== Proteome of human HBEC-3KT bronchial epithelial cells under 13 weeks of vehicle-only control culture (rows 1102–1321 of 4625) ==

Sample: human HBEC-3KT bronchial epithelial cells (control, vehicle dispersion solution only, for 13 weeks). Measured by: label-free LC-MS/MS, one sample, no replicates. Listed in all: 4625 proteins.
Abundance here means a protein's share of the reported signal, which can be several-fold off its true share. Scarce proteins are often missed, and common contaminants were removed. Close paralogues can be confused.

ARPC5L (Actin-related protein 2/3 complex subunit 5-like protein) | 100 ppm
BOP1 (Ribosome biogenesis protein BOP1) | 100 ppm
EIF3J (Eukaryotic translation initiation factor 3 subunit J) | 100 ppm
MAPK1 (Mitogen-activated protein kinase 1) | 100 ppm
SEC14L2 (SEC14-like protein 2) | 100 ppm
SRSF9 (Serine/arginine-rich splicing factor 9) | 100 ppm
SLC16A1 (Monocarboxylate transporter 1) | 100 ppm
CNN3 (Calponin-3) | 100 ppm
TWF1 (Twinfilin-1) | 100 ppm
BRIX1 (Ribosome biogenesis protein BRX1 homolog) | 100 ppm
PPIL1 (Peptidyl-prolyl cis-trans isomerase-like 1) | 99 ppm
KLC1 (Kinesin light chain 1) | 99 ppm
EML2 (Echinoderm microtubule-associated protein-like 2) | 99 ppm
VAT1 (Synaptic vesicle membrane protein VAT-1 homolog) | 99 ppm
CYFIP1 (Cytoplasmic FMR1-interacting protein 1) | 99 ppm
DLST (Dihydrolipoyllysine-residue succinyltransferase component of 2-oxoglutarate dehydrogenase complex, mitochondrial) | 99 ppm
PFAS (Phosphoribosylformylglycinamidine synthase) | 99 ppm
GFPT1 (Glutamine--fructose-6-phosphate aminotransferase [isomerizing] 1) | 99 ppm
NCAPD2 (Condensin complex subunit 1) | 98 ppm
ATP5ME (ATP synthase F(0) complex subunit e, mitochondrial) | 98 ppm
ALDH3A1 (Aldehyde dehydrogenase, dimeric NADP-preferring) | 98 ppm
GDI1 (Rab GDP dissociation inhibitor alpha) | 98 ppm
MPRIP (Myosin phosphatase Rho-interacting protein) | 98 ppm
SLC16A3 (Monocarboxylate transporter 4) | 98 ppm
DDX19A/DDX19B (ATP-dependent RNA helicase DDX19A) | 98 ppm
NUP155 (Nuclear pore complex protein Nup155) | 97 ppm
PFDN2 (Prefoldin subunit 2) | 97 ppm
PSMB4 (Proteasome subunit beta type-4) | 97 ppm
SFXN3 (Sideroflexin-3) | 97 ppm
NDUFA10 (NADH dehydrogenase [ubiquinone] 1 alpha subcomplex subunit 10, mitochondrial) | 97 ppm
ACO1 (Cytoplasmic aconitate hydratase) | 97 ppm
ABI1 (Abl interactor 1) | 96 ppm
DNAJB11 (DnaJ homolog subfamily B member 11) | 96 ppm
TFAM (Transcription factor A, mitochondrial) | 96 ppm
SDHB (Succinate dehydrogenase [ubiquinone] iron-sulfur subunit, mitochondrial) | 96 ppm
RAE1 (mRNA export factor RAE1) | 96 ppm
CRKL (Crk-like protein) | 95 ppm
VAPB (Vesicle-associated membrane protein-associated protein B/C) | 95 ppm
NUP205 (Nuclear pore complex protein Nup205) | 95 ppm
AP2M1 (AP-2 complex subunit mu) | 95 ppm
TNS4 (Tensin-4) | 95 ppm
NCBP1 (Nuclear cap-binding protein subunit 1) | 94 ppm
CYC1 (Cytochrome c1, heme protein, mitochondrial) | 94 ppm
PLOD3 (Multifunctional procollagen lysine hydroxylase and glycosyltransferase LH3) | 94 ppm
SMC3 (Structural maintenance of chromosomes protein 3) | 94 ppm
NSUN2 (RNA cytosine C(5)-methyltransferase NSUN2) | 94 ppm
CUL1 (Cullin-1) | 93 ppm
DSG3 (Desmoglein-3) | 93 ppm
NCKAP1 (Nck-associated protein 1) | 93 ppm
RAB18 (Ras-related protein Rab-18) | 93 ppm
LSS (Lanosterol synthase) | 93 ppm
CDH3 (Cadherin-3) | 93 ppm
EBNA1BP2 (Probable rRNA-processing protein EBP2) | 93 ppm
SARNP (SAP domain-containing ribonucleoprotein) | 93 ppm
TPD52 (Tumor protein D52) | 93 ppm
ATL3 (Atlastin-3) | 92 ppm
RAD50 (DNA repair protein RAD50) | 92 ppm
HMGN1 (Non-histone chromosomal protein HMG-14) | 92 ppm
GALE (UDP-glucose 4-epimerase) | 92 ppm
CHORDC1 (Cysteine and histidine-rich domain-containing protein 1) | 92 ppm
HAT1 (Histone acetyltransferase type B catalytic subunit) | 92 ppm
NAA10 (N-alpha-acetyltransferase 10) | 92 ppm
WRAP53 (Telomerase Cajal body protein 1) | 92 ppm
CCN1 (CCN family member 1) | 92 ppm
NDUFV1 (NADH dehydrogenase [ubiquinone] flavoprotein 1, mitochondrial) | 92 ppm
IPO4 (Importin-4) | 92 ppm
COPS6 (COP9 signalosome complex subunit 6) | 92 ppm
USP9X (Ubiquitin carboxyl-terminal hydrolase 9X) | 91 ppm
GLS (Glutaminase kidney isoform, mitochondrial) | 91 ppm
SMS (Spermine synthase) | 91 ppm
DDX42 (ATP-dependent RNA helicase DDX42) | 91 ppm
TJP1 (Tight junction protein 1) | 91 ppm
HEATR1 (HEAT repeat-containing protein 1) | 91 ppm
SLC25A13 (Electrogenic aspartate/glutamate antiporter SLC25A13, mitochondrial) | 91 ppm
USP7 (Ubiquitin carboxyl-terminal hydrolase 7) | 90 ppm
TUBG1/TUBG2 (Tubulin gamma-1 chain) | 90 ppm
RDH11 (Retinol dehydrogenase 11) | 90 ppm
WDR12 (Ribosome biogenesis protein WDR12) | 90 ppm
SORD (Sorbitol dehydrogenase) | 90 ppm
IDH2 (Isocitrate dehydrogenase [NADP], mitochondrial) | 90 ppm
AP2A2 (AP-2 complex subunit alpha-2) | 90 ppm
ALDH9A1 (4-trimethylaminobutyraldehyde dehydrogenase) | 90 ppm
WDR77 (Methylosome protein WDR77) | 89 ppm
ITGAV (Integrin alpha-V) | 89 ppm
TPP2 (Tripeptidyl-peptidase 2) | 89 ppm
NLN (Neurolysin, mitochondrial) | 89 ppm
FKBP10 (Peptidyl-prolyl cis-trans isomerase FKBP10) | 89 ppm
PMPCB (Mitochondrial-processing peptidase subunit beta) | 89 ppm
BLMH (Bleomycin hydrolase) | 89 ppm
IDI1 (Isopentenyl-diphosphate Delta-isomerase 1) | 89 ppm
GMPPB (Mannose-1-phosphate guanylyltransferase catalytic subunit beta) | 89 ppm
GTPBP1 (GTP-binding protein 1) | 88 ppm
RRM2 (Ribonucleoside-diphosphate reductase subunit M2) | 88 ppm
PFDN5 (Prefoldin subunit 5) | 88 ppm
ITPA (Inosine triphosphate pyrophosphatase) | 88 ppm
MYG1 (MYG1 exonuclease) | 88 ppm
RPL34 (Large ribosomal subunit protein eL34) | 88 ppm
TOR1AIP1 (Torsin-1A-interacting protein 1) | 88 ppm
PLRG1 (Pleiotropic regulator 1) | 88 ppm
PDCD6 (Programmed cell death protein 6) | 88 ppm
DUT (Deoxyuridine 5'-triphosphate nucleotidohydrolase, mitochondrial) | 88 ppm
EFHD2 (EF-hand domain-containing protein D2) | 87 ppm
PLCB3 (1-phosphatidylinositol 4,5-bisphosphate phosphodiesterase beta-3) | 87 ppm
TIAL1 (Nucleolysin TIAR) | 87 ppm
H1-1 (Histone H1.1) | 87 ppm
PMPCA (Mitochondrial-processing peptidase subunit alpha) | 87 ppm
GOLGA4 (Golgin subfamily A member 4) | 87 ppm
TUBB4A (Tubulin beta-4A chain) | 87 ppm
LAMP1 (Lysosome-associated membrane glycoprotein 1) | 86 ppm
CEBPZ (CCAAT/enhancer-binding protein zeta) | 86 ppm
HTRA1 (Serine protease HTRA1) | 86 ppm
GLOD4 (Glyoxalase domain-containing protein 4) | 86 ppm
CCDC47 (PAT complex subunit CCDC47) | 86 ppm
BZW2 (eIF5-mimic protein 1) | 86 ppm
DNAJB1 (DnaJ homolog subfamily B member 1) | 86 ppm
CBR3 (Carbonyl reductase [NADPH] 3) | 85 ppm
CUL3 (Cullin-3) | 85 ppm
GAPVD1 (GTPase-activating protein and VPS9 domain-containing protein 1) | 85 ppm
PRPF6 (Pre-mRNA-processing factor 6) | 85 ppm
PRKAR2A (cAMP-dependent protein kinase type II-alpha regulatory subunit) | 85 ppm
PAFAH1B2 (Platelet-activating factor acetylhydrolase IB subunit alpha2) | 85 ppm
LAMB1 (Laminin subunit beta-1) | 85 ppm
LYPLA2 (Acyl-protein thioesterase 2) | 85 ppm
NHERF1 (Na(+)/H(+) exchange regulatory cofactor NHE-RF1) | 85 ppm
LRBA (Lipopolysaccharide-responsive and beige-like anchor protein) | 85 ppm
MYO6 (Unconventional myosin-VI) | 85 ppm
GFUS (GDP-L-fucose synthase) | 85 ppm
LRRC47 (Leucine-rich repeat-containing protein 47) | 85 ppm
GRPEL1 (GrpE protein homolog 1, mitochondrial) | 85 ppm
ITGA2 (Integrin alpha-2) | 85 ppm
MSMO1 (Methylsterol monooxygenase 1) | 85 ppm
IDH3B (Isocitrate dehydrogenase [NAD] subunit beta, mitochondrial) | 84 ppm
MISP (Mitotic interactor and substrate of PLK1) | 84 ppm
TMSB4X (Thymosin beta-4) | 84 ppm
SNRPB2 (U2 small nuclear ribonucleoprotein B'') | 84 ppm
SUCLG2 (Succinate--CoA ligase [GDP-forming] subunit beta, mitochondrial) | 84 ppm
PSAP (Prosaposin) | 84 ppm
EIF2AK2 (Interferon-induced, double-stranded RNA-activated protein kinase) | 83 ppm
TIMM13 (Mitochondrial import inner membrane translocase subunit Tim13) | 83 ppm
TERT (Telomerase reverse transcriptase) | 83 ppm
GALNT2 (Polypeptide N-acetylgalactosaminyltransferase 2) | 83 ppm
GNAS (Guanine nucleotide-binding protein G(s) subunit alpha isoforms short) | 83 ppm
CELF1 (CUGBP Elav-like family member 1) | 83 ppm
MTHFD2 (Bifunctional methylenetetrahydrofolate dehydrogenase/cyclohydrolase, mitochondrial) | 83 ppm
HGS (Hepatocyte growth factor-regulated tyrosine kinase substrate) | 83 ppm
DLAT (Dihydrolipoyllysine-residue acetyltransferase component of pyruvate dehydrogenase complex, mitochondrial) | 83 ppm
COPZ1 (Coatomer subunit zeta-1) | 83 ppm
TOMM22 (Mitochondrial import receptor subunit TOM22 homolog) | 83 ppm
HM13 (Signal peptide peptidase) | 83 ppm
PDCD4 (Programmed cell death protein 4) | 83 ppm
AGRN (Agrin) | 82 ppm
COX5A (Cytochrome c oxidase subunit 5A, mitochondrial) | 82 ppm
UBE2O ((E3-independent) E2 ubiquitin-conjugating enzyme) | 82 ppm
AP3D1 (AP-3 complex subunit delta-1) | 82 ppm
BLVRB (Flavin reductase (NADPH)) | 82 ppm
SUCLG1 (Succinate--CoA ligase [ADP/GDP-forming] subunit alpha, mitochondrial) | 82 ppm
ARPC3 (Actin-related protein 2/3 complex subunit 3) | 82 ppm
MSH6 (DNA mismatch repair protein Msh6) | 82 ppm
LRPAP1 (Alpha-2-macroglobulin receptor-associated protein) | 82 ppm
ESYT2 (Extended synaptotagmin-2) | 82 ppm
LAMC1 (Laminin subunit gamma-1) | 82 ppm
SRPRA (Signal recognition particle receptor subunit alpha) | 82 ppm
FKBP8 (Peptidyl-prolyl cis-trans isomerase FKBP8) | 82 ppm
MAVS (Mitochondrial antiviral-signaling protein) | 81 ppm
CDC5L (Cell division cycle 5-like protein) | 81 ppm
IMUP (Immortalization up-regulated protein) | 81 ppm
THOP1 (Thimet oligopeptidase) | 81 ppm
DRG1 (Developmentally-regulated GTP-binding protein 1) | 81 ppm
RER1 (Protein RER1) | 81 ppm
PTPN11 (Tyrosine-protein phosphatase non-receptor type 11) | 81 ppm
IGF2R (Cation-independent mannose-6-phosphate receptor) | 81 ppm
ACTL6A (Actin-like protein 6A) | 81 ppm
DAZAP1 (DAZ-associated protein 1) | 81 ppm
ATXN2L (Ataxin-2-like protein) | 81 ppm
CHTOP (Chromatin target of PRMT1 protein) | 81 ppm
AKR1A1 (Aldo-keto reductase family 1 member A1) | 80 ppm
NUCB1 (Nucleobindin-1) | 80 ppm
DECR1 (2,4-dienoyl-CoA reductase [(3E)-enoyl-CoA-producing], mitochondrial) | 80 ppm
GPS1 (COP9 signalosome complex subunit 1) | 80 ppm
SH3BP1 (SH3 domain-binding protein 1) | 80 ppm
ADSL (Adenylosuccinate lyase) | 80 ppm
STT3A (Dolichyl-diphosphooligosaccharide--protein glycosyltransferase subunit STT3A) | 79 ppm
SEC63 (Translocation protein SEC63 homolog) | 79 ppm
SGTA (Small glutamine-rich tetratricopeptide repeat-containing protein alpha) | 79 ppm
NDUFB10 (NADH dehydrogenase [ubiquinone] 1 beta subcomplex subunit 10) | 79 ppm
LSM4 (U6 snRNA-associated Sm-like protein LSm4) | 79 ppm
MRPL43 (Large ribosomal subunit protein mL43) | 79 ppm
TAF15 (TATA-binding protein-associated factor 2N) | 78 ppm
BICD2 (Protein bicaudal D homolog 2) | 78 ppm
RPA1 (Replication protein A 70 kDa DNA-binding subunit) | 78 ppm
NPC2 (NPC intracellular cholesterol transporter 2) | 78 ppm
NAE1 (NEDD8-activating enzyme E1 regulatory subunit) | 78 ppm
NDUFV3 (NADH dehydrogenase [ubiquinone] flavoprotein 3, mitochondrial) | 78 ppm
KPNA3 (Importin subunit alpha-4) | 78 ppm
TMX1 (Thioredoxin-related transmembrane protein 1) | 78 ppm
PTPRF (Receptor-type tyrosine-protein phosphatase F) | 77 ppm
SRI (Sorcin) | 77 ppm
METAP1 (Methionine aminopeptidase 1) | 77 ppm
SCAMP1 (Secretory carrier-associated membrane protein 1) | 77 ppm
SRP14 (Signal recognition particle 14 kDa protein) | 76 ppm
GORASP2 (Golgi reassembly-stacking protein 2) | 76 ppm
WDR36 (WD repeat-containing protein 36) | 76 ppm
SCFD1 (Sec1 family domain-containing protein 1) | 76 ppm
FAM162A (Protein FAM162A) | 76 ppm
VAMP3 (Vesicle-associated membrane protein 3) | 76 ppm
SF1 (Splicing factor 1) | 76 ppm
NOP16 (Nucleolar protein 16) | 76 ppm
MNAT1 (CDK-activating kinase assembly factor MAT1) | 76 ppm
PDXDC1 (Pyridoxal-dependent decarboxylase domain-containing protein 1) | 76 ppm
XPNPEP1 (Xaa-Pro aminopeptidase 1) | 76 ppm
SH3GLB1 (Endophilin-B1) | 75 ppm
GBF1 (Golgi-specific brefeldin A-resistance guanine nucleotide exchange factor 1) | 75 ppm
DNAJA2 (DnaJ homolog subfamily A member 2) | 75 ppm
SEC16A (Protein transport protein Sec16A) | 75 ppm
USP10 (Ubiquitin carboxyl-terminal hydrolase 10) | 75 ppm
PFDN6 (Prefoldin subunit 6) | 75 ppm
AKR7A2 (Aflatoxin B1 aldehyde reductase member 2) | 75 ppm
PAPSS1 (Bifunctional 3'-phosphoadenosine 5'-phosphosulfate synthase 1) | 74 ppm
PTK7 (Inactive tyrosine-protein kinase 7) | 74 ppm
AGPS (Alkyldihydroxyacetonephosphate synthase, peroxisomal) | 74 ppm